**Tc00.1047053509129.10, Mitochondrial outer membrane protein porin, Trypanosoma cruzi [Q4CLT3]**

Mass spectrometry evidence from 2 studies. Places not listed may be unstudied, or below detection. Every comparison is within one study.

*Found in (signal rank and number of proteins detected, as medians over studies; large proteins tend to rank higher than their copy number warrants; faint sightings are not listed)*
- cultured cells | no. 12 of 3200 (1 study)
- cultured cells (Trypanosoma cruzi with Rattus norvegicus) | no. 70 of 3100 (1 study)
- epimastigotes | no. 230 of 7500 (1 study)
- trypomastigotes | no. 360 of 3400 (1 study)
- amastigotes | no. 460 of 4700 (1 study)

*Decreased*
- amastigotes vs epimastigotes, in Trypanosoma cruzi Sylvio X10 amastigotes purified from infected H9-C2 cardiomyocyte cultures vs Trypanosoma cruzi Sylvio X10 epimastigotes from axenic culture: 2.3-fold (n=4)
- cell-derived trypomastigotes vs epimastigotes, in Trypanosoma cruzi Sylvio X10 cell culture-derived trypomastigotes from infected H9-C2 cardiomyocyte cultures vs Trypanosoma cruzi Sylvio X10 epimastigotes from axenic culture: 2.3-fold (n=4)